lepA, Elongation factor 4, Proteus mirabilis

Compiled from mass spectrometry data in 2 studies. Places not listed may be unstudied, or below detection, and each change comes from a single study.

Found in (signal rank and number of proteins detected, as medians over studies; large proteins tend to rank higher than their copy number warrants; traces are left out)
* cultured cells: rank 220 of 1700 (1 study)
* biofilm (Proteus mirabilis with Escherichia coli with Enterococcus faecalis): rank 630 of 5700 (1 study)
* biofilm (Proteus mirabilis with Escherichia coli): rank 630 of 5300 (1 study)
* biofilm (Proteus mirabilis with Enterococcus faecalis): rank 670 of 5000 (1 study)